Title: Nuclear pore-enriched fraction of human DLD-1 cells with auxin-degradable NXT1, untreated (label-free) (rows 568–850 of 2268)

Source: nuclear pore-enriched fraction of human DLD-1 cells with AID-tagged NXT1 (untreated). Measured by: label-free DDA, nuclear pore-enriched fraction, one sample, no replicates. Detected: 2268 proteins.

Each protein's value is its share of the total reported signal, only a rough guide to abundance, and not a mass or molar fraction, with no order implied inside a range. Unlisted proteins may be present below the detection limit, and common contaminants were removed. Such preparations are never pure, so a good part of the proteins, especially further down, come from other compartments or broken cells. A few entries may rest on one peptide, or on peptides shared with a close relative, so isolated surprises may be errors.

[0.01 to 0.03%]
ACTR5: usual location: nucleus and cytoplasm; AGR2: usual location: secreted and endoplasmic reticulum; AKAP2; ANAPC1; ARHGAP5: usual location: cytoplasm and cell membrane; ATAD2: usual location: nucleus; ATP6V1A: usual location: cytoplasm and cytosol; ATRX: usual location: nucleus and chromosome; ATXN2L: usual location: membrane and cytoplasm; BAZ1B: usual location: nucleus.
BMI1: usual location: nucleus and cytoplasm; BMS1: usual location: nucleus and nucleolus; BOD1L1: usual location: chromosome; BPTF: usual location: cytoplasm and nucleus; CACYBP: usual location: nucleus and cytoplasm; CAPZA2; CARMIL1: usual location: cytoplasm and cytoskeleton; CAST; CBX1: usual location: nucleus; CBX8: usual location: nucleus.
CC2D1A: usual location: cytoplasm and nucleus; CCNK: usual location: nucleus; CCT4: usual location: cytoplasm and melanosome; CCT7: usual location: cytoplasm; CDC27: usual location: nucleus and cytoplasm; CDC40: usual location: nucleus; CDK12: usual location: nucleus; CFL1: usual location: nucleus and cytoplasm; CHAF1A: usual location: nucleus; CHD2: usual location: nucleus.
CHD3: usual location: nucleus and pml body; CHERP: usual location: cytoplasm and perinuclear region; CIT: usual location: cytoplasm; CLIP1: usual location: cytoplasm and cytoskeleton; COIL: usual location: nucleus and cajal body; CPSF4: usual location: nucleus; CRYBG2; CSTF3: usual location: nucleus; CTDSPL2; CTR9: usual location: nucleus.
DCTN1: usual location: cytoplasm and cytoskeleton; DCTN2: usual location: cytoplasm and cytoskeleton; DDOST: usual location: endoplasmic reticulum; DDX42: usual location: cytoplasm and nucleus; DDX52: usual location: nucleus and nucleolus; DENR: usual location: cytoplasm; DIP2B: usual location: cell projection and dendrite; DMAP1: usual location: nucleus and cytoplasm; DNAJC2: usual location: nucleus and cytoplasm; DOCK6: usual location: cytoplasm and perinuclear region.
DOCK9: usual location: endomembrane system; DRG1: usual location: nucleus and cytoplasm; DYNC1I2: usual location: cytoplasm and cytoskeleton; DYRK1A: usual location: nucleus; EDF1: usual location: cytoplasm and nucleus; EEF1G; EIF2AK2: usual location: cytoplasm and nucleus; EIF3A: usual location: cytoplasm; EPB41L1: usual location: cytoplasm and cytoskeleton; ERCC2: usual location: nucleus and cytoplasm.
EXOSC1: usual location: nucleus and nucleolus; EXOSC3: usual location: cytoplasm and nucleus; EXOSC4: usual location: cytoplasm and nucleus; EXOSC7: usual location: nucleus and nucleolus; EZH2: usual location: nucleus; F11R: usual location: cell junction and tight junction; FAM120A: usual location: cytoplasm and cell membrane; FARSA: usual location: cytoplasm; FLII: usual location: nucleus and cytoplasm; FLOT2: usual location: cell membrane and membrane.
FOCAD: usual location: cell junction and focal adhesion; GAR1: usual location: nucleus and nucleolus; GLUD1: usual location: mitochondrion and endoplasmic reticulum; GNB2: usual location: cytoplasm and perinuclear region; GRWD1: usual location: nucleus and nucleolus; HIRA: usual location: nucleus and pml body; HMGB3: usual location: nucleus and chromosome; HMGN3: usual location: nucleus; HSP90AA1: usual location: nucleus and cytoplasm; HSP90AB1: usual location: cytoplasm and melanosome.
HSP90B1: usual location: endoplasmic reticulum and sarcoplasmic reticulum lumen; HSPA9: usual location: mitochondrion and nucleus; HSPB1: usual location: cytoplasm and nucleus; ITGA6: usual location: cell membrane; ITPRID2: usual location: cytoplasm; JUNB: usual location: nucleus; KAT7: usual location: nucleus and chromosome; KDM1B: usual location: nucleus and chromosome; KPNB1: usual location: cytoplasm and nucleus; KRI1.
LASP1: usual location: cytoplasm and cell cortex; LRRC47; LRRC59: usual location: microsome membrane and endoplasmic reticulum; LUC7L2: usual location: nucleus and nucleoplasm; MAL2: usual location: cell membrane and apical cell membrane; MAP1S: usual location: nucleus and cytoplasm; MAP4K4: usual location: cytoplasm; MARK2: usual location: cell membrane and cytoplasm; MATR3: usual location: nucleus; MED13: usual location: nucleus.
MED15: usual location: cytoplasm and nucleus; MED16: usual location: nucleus; MED4: usual location: nucleus; MFAP1: usual location: nucleus; MIOS: usual location: lysosome; MPG: usual location: cytoplasm and mitochondrion; MTA1: usual location: nucleus and cytoplasm; MTA3: usual location: nucleus and cytoplasm; MTHFD2: usual location: mitochondrion; NDC1: usual location: nucleus and nuclear pore complex.
NEBL: usual location: cytoplasm; NFRKB: usual location: nucleus; NHERF2: usual location: endomembrane system and nucleus; NHSL1; NHSL3; NLE1: usual location: nucleus and nucleolus; NMT1: usual location: cytoplasm and cytosol; NOS1AP: usual location: cell projection and filopodium; NSMCE2: usual location: nucleus and chromosome; NUFIP2: usual location: nucleus and cytoplasm.
ORC2: usual location: nucleus; PAF1: usual location: nucleus; PAFAH1B1: usual location: cytoplasm and cytoskeleton; PALS1: usual location: Golgi and cell membrane; PARD3: usual location: cytoplasm and endomembrane system; PDLIM2: usual location: cytoplasm and nucleus; PDLIM7: usual location: cytoplasm and cytoskeleton; PDS5A: usual location: nucleus; PHC3: usual location: nucleus; PHF2: usual location: nucleus and nucleolus.
PHF5A: usual location: nucleus; PHF6: usual location: nucleus and nucleolus; PICALM: usual location: cell membrane and membrane; PIN4: usual location: nucleus and nucleolus; PKP4: usual location: cell junction and desmosome; PLCD3: usual location: membrane and cytoplasm; PLEKHA6; PLEKHA7: usual location: cell junction and adherens junction; PLS1: usual location: cytoplasm and cell projection; PNPT1: usual location: cytoplasm and mitochondrion.
POLR1C: usual location: nucleus and nucleolus; POP1: usual location: nucleus and nucleolus; PPIG: usual location: nucleus; PPIH: usual location: nucleus and cytoplasm; PPP1CB: usual location: cytoplasm and nucleus; PRDX2: usual location: cytoplasm; PTBP3; PTPN13: usual location: cytoplasm and cytoskeleton; PTPRK: usual location: cell junction and adherens junction; PYCR1: usual location: mitochondrion.
RACGAP1: usual location: nucleus and cytoplasm; RAN: usual location: nucleus and cytoplasm; RBM15B: usual location: nucleus and nucleoplasm; RBM22: usual location: nucleus and cytoplasm; RBM28: usual location: nucleus and nucleolus; RBPJ: usual location: nucleus and cytoplasm; RCL1: usual location: nucleus and nucleolus; RFC4: usual location: nucleus; RNF2: usual location: nucleus and cytoplasm; RPA1: usual location: nucleus and pml body.
RPL10A: usual location: cytoplasm; RPL23: usual location: cytoplasm; RPL5: usual location: cytoplasm and nucleus; RPL6: usual location: cytoplasm and cytosol; RPLP2; RPS14: usual location: cytoplasm and nucleus; RPS20: usual location: cytoplasm; RPS3: usual location: cytoplasm and nucleus; RPS4X: usual location: cytoplasm and nucleus; RPS8: usual location: cytoplasm and membrane.
RPS9: usual location: cytoplasm and nucleus; RRP1B: usual location: nucleus and nucleolus; RRP8: usual location: nucleus and nucleolus; RSBN1: usual location: nucleus; RSF1: usual location: nucleus; SCAF11: usual location: nucleus; SETD1A: usual location: nucleus and chromosome; SF3A3: usual location: nucleus; SH3BP4: usual location: membrane and clathrin-coated pit; SHMT2: usual location: mitochondrion and cytoplasm.
SHROOM3: usual location: cell junction and adherens junction; SKIC8: usual location: nucleus and cytoplasm; SLC12A2: usual location: basolateral cell membrane; SLTM: usual location: nucleus; SMARCB1: usual location: nucleus; SMARCD2: usual location: nucleus; SMC2: usual location: nucleus and cytoplasm; SNRPA1: usual location: nucleus; SNRPD1: usual location: cytoplasm and cytosol; SNU13: usual location: nucleus and nucleolus.
SPECC1: usual location: nucleus and membrane; SPECC1L: usual location: cytoplasm and cytoskeleton; SPOUT1: usual location: cytoplasm and cytoskeleton; SREK1: usual location: nucleus; STAG1: usual location: nucleus and chromosome; SUMO1: usual location: nucleus and cytoplasm; SUN1: usual location: nucleus; TAOK1: usual location: cytoplasm; TCF20: usual location: nucleus; TGFBI: usual location: secreted and extracellular space.
TMA16: usual location: nucleus; TOE1: usual location: nucleus and nucleolus; TRA2B: usual location: nucleus; TUBA1C: usual location: cytoplasm and cytoskeleton; TUBA4A: usual location: cytoplasm and cytoskeleton; TUFM: usual location: mitochondrion; TXLNA; U2SURP: usual location: nucleus; UBP1: usual location: nucleus; UTP14A: usual location: nucleus and nucleolus.
UTP18: usual location: nucleus and nucleolus; VCP: usual location: cytoplasm and cytosol; VIRMA: usual location: nucleus and nucleoplasm; VRK2: usual location: cytoplasm and endoplasmic reticulum; WAC: usual location: nucleus; WASF2: usual location: cytoplasm and cytoskeleton; WASL: usual location: cytoplasm and cytoskeleton; WDR89; WIZ: usual location: nucleus; XPC: usual location: nucleus and chromosome.
YTHDF2: usual location: cytoplasm and cytosol; ZBTB7B: usual location: nucleus; ZC3H13: usual location: nucleus and nucleoplasm; ZC3H15: usual location: cytoplasm and nucleus; ZC3HAV1: usual location: cytoplasm and nucleus; ZC3HC1: usual location: nucleus; ZMYM4; ZNF592: usual location: nucleus; ZNF687: usual location: cytoplasm and nucleus.

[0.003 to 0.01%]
AAK1: usual location: cell membrane and membrane; AFF4: usual location: nucleus and chromosome; ARHGAP17: usual location: membrane and cytoplasm; ARPC3: usual location: cytoplasm and cytoskeleton; BRD3: usual location: nucleus and chromosome; C2CD5: usual location: cytoplasmic vesicle membrane and cytoplasm; CAVIN1: usual location: membrane and caveola; CD2BP2: usual location: cytoplasm and nucleus; CDC73: usual location: nucleus; CEP170B: usual location: cytoplasm and cytoskeleton; CHAF1B: usual location: nucleus and cytoplasm; CLP1: usual location: nucleus; CMTR1: usual location: nucleus; CUSTOS: usual location: nucleus; CWC15: usual location: nucleus; ENAH: usual location: cytoplasm and cytoskeleton; EXOSC8: usual location: cytoplasm and nucleus; FARP1: usual location: cell membrane and synapse; GGH: usual location: secreted and extracellular space; H1-0: usual location: nucleus and chromosome; HDLBP: usual location: cytoplasm and nucleus; ISOC1; MIDEAS: usual location: nucleus; MPP7: usual location: membrane and lateral cell membrane; MYBBP1A: usual location: cytoplasm and nucleus; MYO6: usual location: Golgi and nucleus.
NHP2: usual location: nucleus and nucleolus; NOC2L: usual location: nucleus and nucleoplasm; NUMB: usual location: cell membrane and endosome membrane; PLK1: usual location: nucleus and chromosome; POLDIP3: usual location: nucleus and cytoplasm; PPIL1: usual location: nucleus; PQBP1: usual location: nucleus and cytoplasmic granule; PRPF38A: usual location: nucleus; PWP1: usual location: nucleus and nucleolus; RPL11: usual location: nucleus and nucleolus; RPL12: usual location: cytoplasm; S100A10; SCRIB: usual location: cell membrane and cell junction; SF3B4: usual location: nucleus; SHKBP1: usual location: lysosome; SMC4: usual location: nucleus and cytoplasm; SPEN: usual location: nucleus; SPTBN2: usual location: cytoplasm and cytoskeleton; SRSF6: usual location: nucleus; TFCP2: usual location: nucleus; THYN1: usual location: nucleus; TRMT1L: usual location: nucleus and nucleolus; TUBB3: usual location: cytoplasm and cytoskeleton; TUBB6: usual location: cytoplasm and cytoskeleton; TXLNG: usual location: nucleus and cytoplasm; WIPF2: usual location: cytoplasm and cytoskeleton.
YARS2: usual location: mitochondrion; YES1: usual location: cell membrane and cytoplasm.